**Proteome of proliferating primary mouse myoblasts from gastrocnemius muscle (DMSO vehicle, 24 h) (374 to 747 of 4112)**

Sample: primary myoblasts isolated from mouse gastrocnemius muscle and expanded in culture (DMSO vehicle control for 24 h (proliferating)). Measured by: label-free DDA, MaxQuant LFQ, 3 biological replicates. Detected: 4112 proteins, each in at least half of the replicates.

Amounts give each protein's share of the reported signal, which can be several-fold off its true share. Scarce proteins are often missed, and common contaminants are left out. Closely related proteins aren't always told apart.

rank	gene	protein	abundance (%)
374	Rbm3	RNA-binding protein 3	0.047
375	Srsf7	Serine/arginine-rich splicing factor 7	0.047
376	Ppp2r1a	Serine/threonine-protein phosphatase 2A 65 kDa regulatory subunit A alpha isoform	0.047
377	Pgam1	Phosphoglycerate mutase 1	0.047
378	Por	NADPH--cytochrome P450 reductase	0.047
379	Eprs1	Bifunctional glutamate/proline--tRNA ligase	0.047
380	S100a4	Protein S100-A4	0.047
381	Psma7	Proteasome subunit alpha type-7	0.047
382	Nop2	28S rRNA (cytosine-C(5))-methyltransferase	0.047
383	Lgals3	Galectin-3	0.046
384	Anxa7	Annexin A7	0.046
385	Alyref	THO complex subunit 4	0.046
386	Gdi2	Rab GDP dissociation inhibitor beta	0.046
387	Atp2b1	Plasma membrane calcium-transporting ATPase 1	0.046
388	Cyb5b	Cytochrome b5 type B	0.046
389	Snrpd2	Small nuclear ribonucleoprotein Sm D2	0.046
390	Banf1	Barrier-to-autointegration factor	0.046
391	Itgb4	Integrin beta-4	0.046
392	Ak2	Adenylate kinase 2, mitochondrial	0.045
393	Ybx3	Y-box-binding protein 3	0.045
394	Srsf6	Serine/arginine-rich splicing factor 6	0.045
395	Grpel1	GrpE protein homolog 1, mitochondrial	0.045
396	Cox5b	Cytochrome c oxidase subunit 5B, mitochondrial	0.045
397	Slc3a2	Amino acid transporter heavy chain SLC3A2	0.045
398	Cdk1	Cyclin-dependent kinase 1	0.044
399	Acin1	Apoptotic chromatin condensation inducer in the nucleus	0.044
400	Atp5if1	ATPase inhibitor, mitochondrial	0.044
401	Xirp1	Xin actin-binding repeat-containing protein 1	0.044
402	Eno3	Beta-enolase	0.044
403	Rbm14	RNA-binding protein 14	0.044
404	Atp5f1d	ATP synthase F(1) complex subunit delta, mitochondrial	0.044
405	Myl1	Myosin light chain 1/3, skeletal muscle isoform	0.044
406	Prdx4	Peroxiredoxin-4	0.044
407	Cyb5r3	NADH-cytochrome b5 reductase 3	0.043
408	Dlat	Dihydrolipoyllysine-residue acetyltransferase component of pyruvate dehydrogenase complex, mitochondrial	0.043
409	Rpl36a	Large ribosomal subunit protein eL42	0.043
410	Hmga2	High mobility group protein HMGI-C	0.043
411	Eif2s3x/Eif2s3y	Eukaryotic translation initiation factor 2 subunit 3, X-linked	0.043
412	Eif3b	Eukaryotic translation initiation factor 3 subunit B	0.043
413	Npc2	NPC intracellular cholesterol transporter 2	0.043
414	Tomm70	Mitochondrial import receptor subunit TOM70	0.043
415	Rpl22	Large ribosomal subunit protein eL22	0.043
416	Eif3c	Eukaryotic translation initiation factor 3 subunit C	0.043
417	Rps27	Small ribosomal subunit protein eS27	0.043
418	Tpm3-rs7	Tropomyosin 3, related sequence 7	0.043
419	Psmc4	26S proteasome regulatory subunit 6B	0.043
420	Sucla2	Succinate--CoA ligase [ADP-forming] subunit beta, mitochondrial	0.042
421	Psmd11	26S proteasome non-ATPase regulatory subunit 11	0.042
422	Dbn1	Drebrin	0.042
423	Anxa11	Annexin A11	0.042
424	Lap3	Cytosol aminopeptidase	0.042
425	Cyc1	Cytochrome c1, heme protein, mitochondrial	0.042
426	Nucb1	Nucleobindin-1	0.042
427	Eif4g1	Eukaryotic translation initiation factor 4 gamma 1	0.042
428	Vcam1	Vascular cell adhesion protein 1	0.042
429	Hk1	Hexokinase-1	0.042
430	Txn	Thioredoxin	0.042
431	Actn3	Alpha-actinin-3	0.042
432	Stt3a	Dolichyl-diphosphooligosaccharide--protein glycosyltransferase subunit STT3A	0.042
433	Tpp2	Tripeptidyl-peptidase 2	0.042
434	Psma1	Proteasome subunit alpha type-1	0.041
435	Psmb5	Proteasome subunit beta type-5	0.041
436	Pgd	6-phosphogluconate dehydrogenase, decarboxylating	0.041
437	Psmc1	26S proteasome regulatory subunit 4	0.041
438	Uqcrb	Cytochrome b-c1 complex subunit 7	0.041
439	Arhgdia	Rho GDP-dissociation inhibitor 1	0.041
440	Rcn1	Reticulocalbin-1	0.041
441	Top2a	DNA topoisomerase 2-alpha	0.041
442	Snu13	NHP2-like protein 1	0.041
443	Atp5pf	ATP synthase peripheral stalk subunit F6, mitochondrial	0.04
444	Ndufa4	Cytochrome c oxidase subunit NDUFA4	0.04
445	Psmc5	26S proteasome regulatory subunit 8	0.04
446	Ctsd	Cathepsin D	0.04
447	Smc1a	Structural maintenance of chromosomes protein 1A	0.04
448	Psma4	Proteasome subunit alpha type-4	0.04
449	Rcc1	Regulator of chromosome condensation	0.04
450	Phgdh	D-3-phosphoglycerate dehydrogenase	0.04
451	Srsf2	Serine/arginine-rich splicing factor 2	0.04
452	Hsph1	Heat shock protein 105 kDa	0.04
453	Pdcd11	Protein RRP5 homolog	0.04
454	Map1b	Microtubule-associated protein 1B	0.04
455	Tfrc	Transferrin receptor protein 1	0.04
456	Ruvbl2	RuvB-like 2	0.039
457	Rps21	Small ribosomal subunit protein eS21	0.039
458	Ctnnd1	Catenin delta-1	0.039
459	Tuba1b	Tubulin alpha-1B chain	0.039
460	Map4	Microtubule-associated protein 4	0.039
461	Acat1	Acetyl-CoA acetyltransferase, mitochondrial	0.039
462	Suclg1	Succinate--CoA ligase [ADP/GDP-forming] subunit alpha, mitochondrial	0.039
463	Hsd17b12	Very-long-chain 3-oxoacyl-CoA reductase	0.039
464	Safb	Scaffold attachment factor B1	0.039
465	Psma3	Proteasome subunit alpha type-3	0.039
466	Itga7	Integrin alpha-7	0.038
467	Smc3	Structural maintenance of chromosomes protein 3	0.038
468	Aifm1	Apoptosis-inducing factor 1, mitochondrial	0.038
469	Bcap31	B-cell receptor-associated protein 31	0.038
470	Cd44	CD44 antigen	0.038
471	Fxr1	RNA-binding protein FXR1	0.038
472	Rpl38	Large ribosomal subunit protein eL38	0.038
473	Ranbp2	E3 SUMO-protein ligase RanBP2	0.038
474	Uqcrq	Cytochrome b-c1 complex subunit 8	0.038
475	Idh3g	Isocitrate dehydrogenase [NAD] subunit gamma 1, mitochondrial	0.037
476	Srrt	Serrate RNA effector molecule homolog	0.037
477	Psmc6	26S proteasome regulatory subunit 10B	0.037
478	Ass1	Argininosuccinate synthase	0.037
479	Acot9/Acot10	Acyl-coenzyme A thioesterase 9, mitochondrial	0.037
480	Myef2	Myelin expression factor 2	0.037
481	Eef1b	Elongation factor 1-beta	0.037
482	Psma6	Proteasome subunit alpha type-6	0.037
483	Ddx1	ATP-dependent RNA helicase DDX1	0.037
484	Ipo5	Importin-5	0.037
485	Rps24	Small ribosomal subunit protein eS24	0.037
486	Naca	Nascent polypeptide-associated complex subunit alpha, muscle-specific form	0.037
487	H1-3	Histone H1.3	0.036
488	Sgpl1	Sphingosine-1-phosphate lyase 1	0.036
489	Ptpn11	Tyrosine-protein phosphatase non-receptor type 11	0.036
490	Septin9	Septin-9	0.036
491	Pcbp2	Poly(rC)-binding protein 2	0.036
492	Cbx3	Chromobox protein homolog 3	0.036
493	Sf3a3	Splicing factor 3A subunit 3	0.036
494	Hsd17b4	Peroxisomal multifunctional enzyme type 2	0.036
495	Hnrnpul2	Heterogeneous nuclear ribonucleoprotein U-like protein 2	0.036
496	Prdx3	Thioredoxin-dependent peroxide reductase, mitochondrial	0.036
497	Srsf3	Serine/arginine-rich splicing factor 3	0.035
498	Ywhaq	14-3-3 protein theta	0.035
499	Rbm25	RNA-binding protein 25	0.035
500	Chchd3	MICOS complex subunit Mic19	0.035
501	Rbbp7	Histone-binding protein RBBP7	0.035
502	Top2b	DNA topoisomerase 2-beta	0.035
503	Rpl22l1	Ribosomal protein eL22-like 1	0.035
504	Bclaf1	Bcl-2-associated transcription factor 1	0.035
505	Lonp1	Lon protease homolog, mitochondrial	0.035
506	Mthfd2	Bifunctional methylenetetrahydrofolate dehydrogenase/cyclohydrolase, mitochondrial	0.035
507	Itga6	Integrin alpha-6	0.034
508	Snrpb/Snrpn	Small nuclear ribonucleoprotein-associated protein B	0.034
509	Hnrnpr	Heterogeneous nuclear ribonucleoprotein Q	0.034
510	Col18a1	Collagen alpha-1(XVIII) chain	0.034
511	Clic1	Chloride intracellular channel protein 1	0.034
512	Glg1	Golgi apparatus protein 1	0.034
513	Macroh2a1	Core histone macro-H2A.1	0.034
514	Dpysl3	Dihydropyrimidinase-related protein 3	0.034
515	Nap1l1	Nucleosome assembly protein 1-like 1	0.033
516	Ddb1	DNA damage-binding protein 1	0.033
517	Atic	Bifunctional purine biosynthesis protein ATIC	0.033
518	Rab11b/Rab11a	Ras-related protein Rab-11B	0.033
519	Dkc1	H/ACA ribonucleoprotein complex subunit DKC1	0.033
520	Dpysl2	Dihydropyrimidinase-related protein 2	0.033
521	Ndufa8	NADH dehydrogenase [ubiquinone] 1 alpha subcomplex subunit 8	0.033
522	Arl6ip5	PRA1 family protein 3	0.033
523	Etfb	Electron transfer flavoprotein subunit beta	0.033
524	Cad	Multifunctional protein CAD	0.033
525	Hspb1	Heat shock protein beta-1	0.033
526	Cnbp	CCHC-type zinc finger nucleic acid binding protein	0.033
527	Acadvl	Very long-chain specific acyl-CoA dehydrogenase, mitochondrial	0.033
528	Ruvbl1	RuvB-like 1	0.033
529	Cd63	CD63 antigen	0.032
530	Ftl1	Ferritin light chain 1	0.032
531	Tmed10	Transmembrane emp24 domain-containing protein 10	0.032
532	Actr3	Actin-related protein 3	0.032
533	Psma5	Proteasome subunit alpha type-5	0.032
534	Ndufa10	NADH dehydrogenase [ubiquinone] 1 alpha subcomplex subunit 10, mitochondrial	0.032
535	Atp5me	ATP synthase F(0) complex subunit e, mitochondrial	0.032
536	Gls	Glutaminase kidney isoform, mitochondrial	0.032
537	Ilf2	Interleukin enhancer-binding factor 2	0.032
538	Manf	Mesencephalic astrocyte-derived neurotrophic factor	0.032
539	Upf1	Regulator of nonsense transcripts 1	0.032
540	Cox6a1	Cytochrome c oxidase subunit 6A1, mitochondrial	0.031
541	Uqcrh	Cytochrome b-c1 complex subunit 6, mitochondrial	0.031
542	Psmc3	26S proteasome regulatory subunit 6A	0.031
543	Ndufa9	NADH dehydrogenase [ubiquinone] 1 alpha subcomplex subunit 9, mitochondrial	0.031
544	Gsn	Gelsolin	0.031
545	U2af2	Splicing factor U2AF 65 kDa subunit	0.031
546	Prpf40a	Pre-mRNA-processing factor 40 homolog A	0.031
547	Fkbp10	Peptidyl-prolyl cis-trans isomerase FKBP10	0.031
548	Gtpbp4	GTP-binding protein 4	0.031
549	Ptma	Prothymosin alpha	0.031
550	Psmd3	26S proteasome non-ATPase regulatory subunit 3	0.031
551	Fkbp4	Peptidyl-prolyl cis-trans isomerase FKBP4	0.031
552	Basp1	Brain acid soluble protein 1	0.031
553	Inf2	Inverted formin-2	0.031
554	Vars1	Valine--tRNA ligase	0.03
555	Bsg	Basigin	0.03
556	Capn2	Calpain-2 catalytic subunit	0.03
557	Gstp1/Gstp2	Glutathione S-transferase P 1	0.03
558	Csnk2a1	Casein kinase II subunit alpha	0.03
559	Psmd13	26S proteasome non-ATPase regulatory subunit 13	0.03
560	Heatr1	HEAT repeat-containing protein 1	0.03
561	Psmb6	Proteasome subunit beta type-6	0.03
562	Hdac2	Histone deacetylase 2	0.03
563	Dars1	Aspartate--tRNA ligase, cytoplasmic	0.03
564	Tra2b	Transformer-2 protein homolog beta	0.03
565	Sec61a1	Protein transport protein Sec61 subunit alpha isoform 1	0.03
566	Eif2s1	Eukaryotic translation initiation factor 2 subunit 1	0.03
567	Rrp12	RRP12-like protein	0.03
568	Khdrbs1	KH domain-containing, RNA-binding, signal transduction-associated protein 1	0.029
569	Atp5mf	ATP synthase F(0) complex subunit f, mitochondrial	0.029
570	Me2	NAD-dependent malic enzyme, mitochondrial	0.029
571	Gfm1	Elongation factor G, mitochondrial	0.029
572	Nup93	Nuclear pore complex protein Nup93	0.029
573	Pdgfrb	Platelet-derived growth factor receptor beta	0.029
574	Smarcc1	SWI/SNF complex subunit SMARCC1	0.029
575	Akr1b1	Aldo-keto reductase family 1 member B1	0.029
576	Prpf6	Pre-mRNA-processing factor 6	0.029
577	Atad3a	ATPase family AAA domain-containing protein 3A	0.029
578	Tubb6	Tubulin beta-6 chain	0.029
579	Snrpd1	Small nuclear ribonucleoprotein Sm D1	0.029
580	Copa	Coatomer subunit alpha	0.029
581	Rab2a	Ras-related protein Rab-2A	0.029
582	U2surp	U2 snRNP-associated SURP motif-containing protein	0.029
583	St13	Hsc70-interacting protein	0.028
584	Tmem43	Transmembrane protein 43	0.028
585	Nat10	RNA cytidine acetyltransferase	0.028
586	Rap1b	Ras-related protein Rap-1b	0.028
587	Casq1	Calsequestrin-1	0.028
588	Lima1	LIM domain and actin-binding protein 1	0.028
589	Ap2b1	AP-2 complex subunit beta	0.028
590	Psma2	Proteasome subunit alpha type-2	0.028
591	Tcof1	Treacle protein	0.028
592	Cavin1	Caveolae-associated protein 1	0.028
593	C1qbp	Complement component 1 Q subcomponent-binding protein, mitochondrial	0.027
594	Nomo1	BOS complex subunit NOMO1	0.027
595	Cdc5l	Cell division cycle 5-like protein	0.027
596	Wdr43	WD repeat-containing protein 43	0.027
597	Rab6a/Rab6b	Ras-related protein Rab-6A	0.027
598	Nedd4	E3 ubiquitin-protein ligase NEDD4	0.027
599	Nsdhl	Sterol-4-alpha-carboxylate 3-dehydrogenase, decarboxylating	0.027
600	Mtdh	Protein LYRIC	0.027
601	Psmd6	26S proteasome non-ATPase regulatory subunit 6	0.027
602	Mfge8	Lactadherin	0.027
603	Mcm6	DNA replication licensing factor MCM6	0.027
604	Eif3l	Eukaryotic translation initiation factor 3 subunit L	0.027
605	Sec61b	Protein transport protein Sec61 subunit beta	0.027
606	Timm13	Mitochondrial import inner membrane translocase subunit Tim13	0.027
607	Zyx	Zyxin	0.027
608	Prdx6	Peroxiredoxin-6	0.026
609	Atp5f1e	ATP synthase F(1) complex subunit epsilon, mitochondrial	0.026
610	Ndufs2	NADH dehydrogenase [ubiquinone] iron-sulfur protein 2, mitochondrial	0.026
611	Hcfc1	Host cell factor 1	0.026
612	Tomm40	Mitochondrial import receptor subunit TOM40 homolog	0.026
613	Pycr2	Pyrroline-5-carboxylate reductase 2	0.026
614	Ugdh	UDP-glucose 6-dehydrogenase	0.026
615	Tmsb4x	Thymosin beta-4	0.026
616	Acadm	Medium-chain specific acyl-CoA dehydrogenase, mitochondrial	0.026
617	Far1	Fatty acyl-CoA reductase 1	0.026
618	Sod2	Superoxide dismutase [Mn], mitochondrial	0.026
619	Puf60	Poly(U)-binding-splicing factor PUF60	0.026
620	Dnaja2	DnaJ homolog subfamily A member 2	0.026
621	Set	Protein SET	0.026
622	Psmd7	26S proteasome non-ATPase regulatory subunit 7	0.026
623	Rab14	Ras-related protein Rab-14	0.026
624	Mtch2	Mitochondrial carrier homolog 2	0.026
625	Hadh	Hydroxyacyl-coenzyme A dehydrogenase, mitochondrial	0.026
626	Nup155	Nuclear pore complex protein Nup155	0.026
627	Rtcb	RNA-splicing ligase RtcB homolog	0.026
628	Mif	Macrophage migration inhibitory factor	0.026
629	Snrpa	U1 small nuclear ribonucleoprotein A	0.025
630	Cpne1	Copine-1	0.025
631	Mrpl12	Large ribosomal subunit protein bL12m	0.025
632	U2af1/U2af1l4	Splicing factor U2AF 35 kDa subunit	0.025
633	Iars2	Isoleucine--tRNA ligase, mitochondrial	0.025
634	Tubb2a	Tubulin beta-2A chain	0.025
635	Cdc42	Cell division control protein 42 homolog	0.025
636	Mta2	Metastasis-associated protein MTA2	0.025
637	Tkt	Transketolase	0.025
638	Mdn1	Midasin	0.025
639	Supt16h	FACT complex subunit SPT16	0.025
640	Arpc1b	Actin-related protein 2/3 complex subunit 1B	0.025
641	Septin7	Septin-7	0.025
642	Snrnp40	U5 small nuclear ribonucleoprotein 40 kDa protein	0.025
643	Ddx27	Probable ATP-dependent RNA helicase DDX27	0.025
644	Baz1b	Tyrosine-protein kinase BAZ1B	0.025
645	Impdh2	Inosine-5'-monophosphate dehydrogenase 2	0.025
646	Nup98	Nuclear pore complex protein Nup98-Nup96	0.025
647	Psmb1	Proteasome subunit beta type-1	0.025
648	G6pdx	Glucose-6-phosphate 1-dehydrogenase X	0.025
649	Acly	ATP-citrate synthase	0.025
650	Lman1	Protein ERGIC-53	0.025
651	Rnh1	Ribonuclease inhibitor	0.024
652	Lman2	Vesicular integral-membrane protein VIP36	0.024
653	Pdcd6ip	Programmed cell death 6-interacting protein	0.024
654	Gnl3	Guanine nucleotide-binding protein-like 3	0.024
655	Acsl3	Fatty acid CoA ligase Acsl3	0.024
656	Ddx17	Probable ATP-dependent RNA helicase DDX17	0.024
657	Hsd17b10	3-hydroxyacyl-CoA dehydrogenase type-2	0.024
658	Snrpa1	U2 small nuclear ribonucleoprotein A'	0.024
659	Pebp1	Phosphatidylethanolamine-binding protein 1	0.024
660	Crip2	Cysteine-rich protein 2	0.024
661	Purb	Transcriptional regulator protein Pur-beta	0.024
662	Prep	Prolyl endopeptidase	0.024
663	Ranbp1	Ran-specific GTPase-activating protein	0.024
664	Gnb1	Guanine nucleotide-binding protein G(I)/G(S)/G(T) subunit beta-1	0.024
665	Mcm3	DNA replication licensing factor MCM3	0.023
666	Dynll1	Dynein light chain 1, cytoplasmic	0.023
667	Rhoa/Rhoc	Transforming protein RhoA	0.023
668	Prdx5	Peroxiredoxin-5, mitochondrial	0.023
669	Mcm7	DNA replication licensing factor MCM7	0.023
670	Lyar	Cell growth-regulating nucleolar protein	0.023
671	Mtap	S-methyl-5'-thioadenosine phosphorylase	0.023
672	Thbs1	Thrombospondin-1	0.023
673	Eif3d	Eukaryotic translation initiation factor 3 subunit D	0.023
674	Cdh15	Cadherin-15	0.023
675	Txnrd1	Thioredoxin reductase 1, cytoplasmic	0.023
676	Iars1	Isoleucine--tRNA ligase, cytoplasmic	0.023
677	Mtrex	Exosome RNA helicase MTR4	0.023
678	Acsl4	Long-chain-fatty-acid--CoA ligase 4	0.023
679	Pabpc4	Polyadenylate-binding protein	0.022
680	Tnpo1	Transportin-1	0.022
681	Rcn2	Reticulocalbin-2	0.022
682	Sarnp	SAP domain-containing ribonucleoprotein	0.022
683	Gatm	Glycine amidinotransferase, mitochondrial	0.022
684	Ptges3	Prostaglandin E synthase 3	0.022
685	Atp6v1a	V-type proton ATPase catalytic subunit A	0.022
686	Ccar2	Cell cycle and apoptosis regulator protein 2	0.022
687	Dazap1	DAZ-associated protein 1	0.022
688	Pum3	Pumilio homolog 3	0.022
689	Prdx2	Peroxiredoxin-2	0.022
690	Sqstm1	Sequestosome-1	0.022
691	Cbx5	Chromobox protein homolog 5	0.022
692	Letm1	Mitochondrial proton/calcium exchanger protein	0.022
693	Rpl39	Large ribosomal subunit protein eL39	0.022
694	Ftsj3	pre-rRNA 2'-O-ribose RNA methyltransferase FTSJ3	0.022
695	Atp5mg	ATP synthase F(0) complex subunit g, mitochondrial	0.022
696	Serpinb6	Serpin B6	0.022
697	Arpc2	Actin-related protein 2/3 complex subunit 2	0.022
698	Cand1	Cullin-associated NEDD8-dissociated protein 1	0.022
699	Acaa1a/Acaa1b	3-ketoacyl-CoA thiolase A, peroxisomal	0.022
700	Sf3a2	Splicing factor 3A subunit 2	0.022
701	Ywhah	14-3-3 protein eta	0.022
702	Septin2	Septin-2	0.022
703	Ndufs3	NADH dehydrogenase [ubiquinone] iron-sulfur protein 3, mitochondrial	0.022
704	Coq6	Ubiquinone biosynthesis monooxygenase COQ6, mitochondrial	0.021
705	Emd	Emerin	0.021
706	Rab10	Ras-related protein Rab-10	0.021
707	Ndufab1	Acyl carrier protein, mitochondrial	0.021
708	Pck2	Phosphoenolpyruvate carboxykinase [GTP], mitochondrial	0.021
709	Mki67	Proliferation marker protein Ki-67	0.021
710	Hp1bp3	Heterochromatin protein 1-binding protein 3	0.021
711	RtcA	RNA 3'-terminal phosphate cyclase	0.021
712	Smu1	WD40 repeat-containing protein SMU1	0.021
713	Erp44	Endoplasmic reticulum resident protein 44	0.021
714	Tbl3	Transducin beta-like protein 3	0.021
715	Eif3i	Eukaryotic translation initiation factor 3 subunit I	0.021
716	Slc7a5	Large neutral amino acids transporter small subunit 1	0.021
717	Lamp1	Lysosome-associated membrane glycoprotein 1	0.021
718	Mcm4	DNA replication licensing factor MCM4	0.021
719	Mrpl41	Large ribosomal subunit protein mL41	0.021
720	Acads	Short-chain specific acyl-CoA dehydrogenase, mitochondrial	0.021
721	Epha2	Ephrin type-A receptor 2	0.021
722	Rars1	Arginine--tRNA ligase, cytoplasmic	0.021
723	Smarca4	SWI/SNF-related matrix-associated actin-dependent regulator of chromatin subfamily A member 4	0.021
724	Srl	Sarcalumenin	0.021
725	Ywhab	14-3-3 protein beta/alpha	0.021
726	Bop1	Ribosome biogenesis protein BOP1	0.021
727	Ccar1	Cell division cycle and apoptosis regulator protein 1	0.021
728	Septin11	Septin-11	0.021
729	Lrch4	Leucine-rich repeat and calponin homology domain-containing protein 4	0.021
730	Adgre5	Adhesion G protein-coupled receptor E5	0.021
731	Eif3e	Eukaryotic translation initiation factor 3 subunit E	0.021
732	Nup133	Nuclear pore complex protein Nup133	0.021
733	Kars1	Lysine--tRNA ligase	0.021
734	Ddx18	ATP-dependent RNA helicase DDX18	0.021
735	Psmd12	26S proteasome non-ATPase regulatory subunit 12	0.021
736	Asph	Aspartyl/asparaginyl beta-hydroxylase	0.021
737	Ctsl	Procathepsin L	0.021
738	Mlec	Malectin	0.02
739	Taldo1	Transaldolase	0.02
740	Suclg2	Succinate--CoA ligase [GDP-forming] subunit beta, mitochondrial	0.02
741	Samm50	Sorting and assembly machinery component 50 homolog	0.02
742	Btf3	Transcription factor BTF3	0.02
743	Ipo7	Importin-7	0.02
744	Mta1	Metastasis-associated protein MTA1	0.02
745	Bin1	Myc box-dependent-interacting protein 1	0.02
746	Xpo1	Exportin-1	0.02
747	Cyp51a1	Lanosterol 14-alpha demethylase	0.02